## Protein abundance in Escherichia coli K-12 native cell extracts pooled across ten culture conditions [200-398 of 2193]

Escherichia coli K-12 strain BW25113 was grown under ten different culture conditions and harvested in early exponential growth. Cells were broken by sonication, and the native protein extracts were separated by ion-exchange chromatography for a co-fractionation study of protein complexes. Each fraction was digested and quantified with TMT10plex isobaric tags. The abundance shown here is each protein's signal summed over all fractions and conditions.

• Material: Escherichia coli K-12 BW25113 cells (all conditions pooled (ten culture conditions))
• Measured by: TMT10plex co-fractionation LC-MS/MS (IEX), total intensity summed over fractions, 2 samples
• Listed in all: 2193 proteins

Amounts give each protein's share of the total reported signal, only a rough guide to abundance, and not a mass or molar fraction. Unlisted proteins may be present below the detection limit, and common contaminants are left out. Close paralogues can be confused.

• D-xylose-binding periplasmic protein (xylF) | 0.12%
• Methionine aminopeptidase (map) | 0.12%
• Uncharacterized protein YncE (yncE) | 0.12%
• L-arabinose-binding periplasmic protein (araF) | 0.12%
• Chaperone protein HtpG (htpG) | 0.12%
• Phosphomethylpyrimidine synthase (thiC) | 0.12%
• Large ribosomal subunit protein bL31 (rpmE) | 0.12%
• Glutaredoxin 3 (grxC) | 0.12%
• 3-hydroxydecanoyl-[acyl-carrier-protein] dehydratase (fabA) | 0.12%
• Threonine--tRNA ligase (thrS) | 0.11%
• DNA-binding protein HU-alpha (hupA) | 0.11%
• 2-oxoglutarate dehydrogenase E1 component (sucA) | 0.11%
• Small ribosomal subunit protein uS7 (rpsG) | 0.11%
• Putative glucose-6-phosphate 1-epimerase (yeaD) | 0.11%
• Asparagine--tRNA ligase (asnS) | 0.11%
• Thiol:disulfide interchange protein DsbA (dsbA) | 0.11%
• NAD(P)H dehydrogenase (quinone) (wrbA) | 0.11%
• Ornithine carbamoyltransferase subunit I (argI) | 0.11%
• Uridine phosphorylase (udp) | 0.11%
• Valine--tRNA ligase (valS) | 0.11%
• Integration host factor subunit alpha (ihfA) | 0.11%
• Histidinol dehydrogenase (hisD) | 0.11%
• Large ribosomal subunit protein uL24 (rplX) | 0.11%
• Periplasmic beta-glucosidase (bglX) | 0.11%
• Glucans biosynthesis protein D (mdoD) | 0.11%
• Transcription termination/antitermination protein NusG (nusG) | 0.11%
• Histidinol-phosphate aminotransferase (hisC) | 0.1%
• Peroxiredoxin Bcp (bcp) | 0.1%
• Iron-sulfur cluster assembly scaffold protein IscU (iscU) | 0.1%
• Putrescine-binding periplasmic protein PotF (potF) | 0.1%
• Large ribosomal subunit protein bL20 (rplT) | 0.1%
• Aminomethyltransferase (gcvT) | 0.1%
• Galactofuranose-binding protein YtfQ (ytfQ) | 0.1%
• Aldose 1-epimerase (galM) | 0.1%
• Phosphoheptose isomerase (gmhA) | 0.1%
• Probable acrylyl-CoA reductase AcuI (acuI) | 0.1%
• Cold shock-like protein CspG (cspG) | 0.1%
• Mannitol-1-phosphate 5-dehydrogenase (mtlD) | 0.1%
• Phosphopentomutase (deoB) | 0.1%
• UPF0304 protein YfbU (yfbU) | 0.099%
• Small ribosomal subunit protein uS13 (rpsM) | 0.099%
• 2-dehydro-3-deoxyphosphooctonate aldolase (kdsA) | 0.099%
• Aerobic respiration control protein ArcA (arcA) | 0.099%
• Serine--tRNA ligase (serS) | 0.099%
• L-asparaginase 2 (ansB) | 0.099%
• 2-isopropylmalate synthase (leuA) | 0.098%
• PTS system galactitol-specific EIIB component (gatB) | 0.098%
• S-adenosylmethionine synthase (metK) | 0.098%
• Outer membrane protein A (ompA) | 0.097%
• Galactokinase (galK) | 0.096%
• Inhibitor of vertebrate lysozyme (ivy) | 0.096%
• Penicillin-binding protein 1B (mrcB) | 0.095%
• 4-hydroxy-tetrahydrodipicolinate synthase (dapA) | 0.094%
• Methionine--tRNA ligase (metG) | 0.093%
• Erythronate-4-phosphate dehydrogenase (pdxB) | 0.093%
• Acetylornithine/succinyldiaminopimelate aminotransferase (argD) | 0.093%
• Iron uptake system component EfeO (efeO) | 0.093%
• tRNA-modifying protein YgfZ (ygfZ) | 0.092%
• HTH-type transcriptional repressor PurR (purR) | 0.092%
• Putative reactive intermediate deaminase TdcF (tdcF) | 0.091%
• Xanthine-guanine phosphoribosyltransferase (gpt) | 0.091%
• Proline--tRNA ligase (proS) | 0.09%
• ATP synthase subunit beta (atpD) | 0.09%
• Ribonuclease E (rne) | 0.09%
• Small ribosomal subunit protein uS17 (rpsQ) | 0.089%
• sn-glycerol-3-phosphate-binding periplasmic protein UgpB (ugpB) | 0.089%
• Small ribosomal subunit protein uS5 (rpsE) | 0.089%
• Oligoribonuclease (orn) | 0.088%
• Biotin carboxyl carrier protein of acetyl-CoA carboxylase (accB) | 0.088%
• Formate-dependent phosphoribosylglycinamide formyltransferase (purT) | 0.087%
• Fructose-bisphosphate aldolase class 1 (fbaB) | 0.086%
• Pole-localizer protein TmaR (tmaR) | 0.086%
• Glutamate--tRNA ligase (gltX) | 0.086%
• 2-methylcitrate dehydratase (prpD) | 0.085%
• NADPH-dependent aldehyde reductase YqhD (yqhD) | 0.085%
• Glutamate decarboxylase alpha (gadA) | 0.085%
• Sulfate-binding protein (sbp) | 0.084%
• Universal stress protein A (uspA) | 0.084%
• Argininosuccinate lyase (argH) | 0.084%
• DNA-binding protein StpA (stpA) | 0.084%
• DNA gyrase subunit B (gyrB) | 0.084%
• 6-phospho-beta-glucosidase BglA (bglA) | 0.083%
• Succinate-semialdehyde dehydrogenase [NADP(+)] GabD (gabD) | 0.083%
• DNA-directed RNA polymerase subunit omega (rpoZ) | 0.082%
• Orotidine 5'-phosphate decarboxylase (pyrF) | 0.082%
• 3-isopropylmalate dehydratase large subunit (leuC) | 0.081%
• Large ribosomal subunit protein uL4 (rplD) | 0.081%
• Glutaredoxin 4 (grxD) | 0.08%
• Thiosulfate sulfurtransferase YnjE (ynjE) | 0.079%
• Small ribosomal subunit protein bS6 (rpsF) | 0.079%
• UPF0325 protein YaeH (yaeH) | 0.079%
• Thioredoxin reductase (trxB) | 0.079%
• Homoserine kinase (thrB) | 0.079%
• Lysine--tRNA ligase (lysS) | 0.079%
• Probable quinol monooxygenase YgiN (ygiN) | 0.078%
• Bifunctional chorismate mutase/prephenate dehydratase (pheA) | 0.078%
• Disulfide-bond oxidoreductase YghU (yghU) | 0.077%
• Nitrate/nitrite response regulator protein NarL (narL) | 0.077%
• Xaa-Pro dipeptidase (pepQ) | 0.077%
• Glycerophosphodiester phosphodiesterase, periplasmic (glpQ) | 0.076%
• Aldehyde reductase YahK (yahK) | 0.075%
• Copper-exporting P-type ATPase (copA) | 0.075%
• Large ribosomal subunit protein bL34 (rpmH) | 0.075%
• Glutamine--fructose-6-phosphate aminotransferase [isomerizing] (glmS) | 0.074%
• DNA-binding transcriptional dual regulator CRP (crp) | 0.074%
• Acid stress chaperone HdeA (hdeA) | 0.073%
• Tyrosine--tRNA ligase (tyrS) | 0.073%
• Tryptophan biosynthesis protein TrpCF (trpC) | 0.072%
• Bifunctional protein GlmU (glmU) | 0.072%
• UTP--glucose-1-phosphate uridylyltransferase (galF) | 0.071%
• GMP reductase (guaC) | 0.071%
• Peptidase B (pepB) | 0.071%
• Ribosome-associated inhibitor A (raiA) | 0.071%
• Translation initiation factor IF-1 (infA) | 0.07%
• Acetylglutamate kinase (argB) | 0.07%
• Tryptophan--tRNA ligase (trpS) | 0.07%
• Ribose-5-phosphate isomerase A (rpiA) | 0.07%
• DNA protection during starvation protein (dps) | 0.07%
• Aconitate hydratase A (acnA) | 0.07%
• Cystathionine gamma-synthase (metB) | 0.067%
• Acetyl-coenzyme A carboxylase carboxyl transferase subunit alpha (accA) | 0.067%
• ATP-dependent 6-phosphofructokinase isozyme 1 (pfkA) | 0.066%
• Energy-dependent translational throttle protein EttA (ettA) | 0.066%
• Tol-Pal system protein TolB (tolB) | 0.066%
• Glutathione S-transferase GstA (gstA) | 0.066%
• 3'(2'),5'-bisphosphate nucleotidase CysQ (cysQ) | 0.065%
• Thiamine-binding periplasmic protein (thiB) | 0.065%
• Aromatic-amino-acid aminotransferase (tyrB) | 0.064%
• Small ribosomal subunit protein uS9 (rpsI) | 0.064%
• 2',3'-cyclic-nucleotide 2'-phosphodiesterase/3'-nucleotidase (cpdB) | 0.063%
• Nus factor SuhB (suhB) | 0.063%
• Cysteine--tRNA ligase (cysS) | 0.063%
• Uncharacterized protein YhhA (yhhA) | 0.063%
• Leucine-responsive regulatory protein (lrp) | 0.063%
• Phosphate-binding protein PstS (pstS) | 0.063%
• Septum site-determining protein MinD (minD) | 0.063%
• Iron-sulfur cluster carrier protein (mrp) | 0.062%
• Oxaloacetate tautomerase YcgM (ycgM) | 0.062%
• Dihydrolipoyl dehydrogenase (lpdA) | 0.062%
• Sugar phosphatase YidA (yidA) | 0.061%
• Ferric uptake regulation protein (fur) | 0.061%
• NADH-quinone oxidoreductase subunit G (nuoG) | 0.06%
• Acetyl-coenzyme A carboxylase carboxyl transferase subunit beta (accD) | 0.06%
• Periplasmic trehalase (treA) | 0.06%
• PFL-like enzyme TdcE (tdcE) | 0.06%
• Large ribosomal subunit protein uL29 (rpmC) | 0.06%
• 6,7-dimethyl-8-ribityllumazine synthase (ribE) | 0.059%
• 3-isopropylmalate dehydrogenase (leuB) | 0.059%
• Tryptophan synthase beta chain (trpB) | 0.058%
• Glucans biosynthesis protein G (mdoG) | 0.058%
• Purine nucleoside phosphoramidase (hinT) | 0.058%
• Oligopeptidase A (prlC) | 0.058%
• Formyltetrahydrofolate deformylase (purU) | 0.057%
• Ribonucleoside-diphosphate reductase 1 subunit alpha (nrdA) | 0.057%
• Protein GnsB (gnsB) | 0.057%
• Nucleoid-associated protein YbaB (ybaB) | 0.057%
• Cysteine synthase B (cysM) | 0.056%
• Protein GrpE (grpE) | 0.056%
• ATP-dependent Clp protease proteolytic subunit (clpP) | 0.056%
• Glucose-1-phosphate thymidylyltransferase 1 (rfbA) | 0.056%
• 3-oxoacyl-[acyl-carrier-protein] synthase 2 (fabF) | 0.056%
• Shikimate kinase 1 (aroK) | 0.055%
• Glyoxylate/hydroxypyruvate reductase B (ghrB) | 0.055%
• UTP--glucose-1-phosphate uridylyltransferase (galU) | 0.055%
• Uncharacterized protein YmdF (ymdF) | 0.054%
• High-affinity zinc uptake system protein ZnuA (znuA) | 0.054%
• Carbon storage regulator (csrA) | 0.054%
• 6-phosphogluconolactonase (pgl) | 0.054%
• Universal stress protein F (uspF) | 0.053%
• Protein YciN (yciN) | 0.053%
• Periplasmic pH-dependent serine endoprotease DegQ (degQ) | 0.052%
• Hydroxycarboxylate dehydrogenase B (hcxB) | 0.052%
• Dye-decolorizing peroxidase YfeX (yfeX) | 0.052%
• Acetylornithine deacetylase (argE) | 0.051%
• Lon protease (lon) | 0.051%
• Uncharacterized protein YccU (yccU) | 0.051%
• Thymidine phosphorylase (deoA) | 0.051%
• Aspartate ammonia-lyase (aspA) | 0.051%
• Small ribosomal subunit protein bS18 (rpsR) | 0.051%
• Tellurite methyltransferase (tehB) | 0.051%
• Protein YhjJ (yhjJ) | 0.051%
• Thiosulfate sulfurtransferase PspE (pspE) | 0.05%
• Small ribosomal subunit protein uS15 (rpsO) | 0.05%
• Universal stress protein UP12 (uspG) | 0.05%
• Maltodextrin phosphorylase (malP) | 0.05%
• DNA-binding dual transcriptional regulator OmpR (ompR) | 0.05%
• 5,10-methylenetetrahydrofolate reductase (metF) | 0.05%
• Quinone oxidoreductase 1 (qorA) | 0.05%
• Pyruvate dehydrogenase [ubiquinone] (poxB) | 0.049%
• Probable L,D-transpeptidase YbiS (ybiS) | 0.048%
• Beta-hexosaminidase (nagZ) | 0.048%
• Tail-specific protease (prc) | 0.048%
• NADP-specific glutamate dehydrogenase (gdhA) | 0.048%
• NADP-dependent malic enzyme (maeB) | 0.048%
• 30S ribosome-binding factor (rbfA) | 0.048%
• Phosphoribosylamine--glycine ligase (purD) | 0.047%
• Protein tas (tas) | 0.047%
• Catalase HPII (katE) | 0.047%
• Dihydrolipoyllysine-residue succinyltransferase component of 2-oxoglutarate dehydrogenase complex (sucB) | 0.047%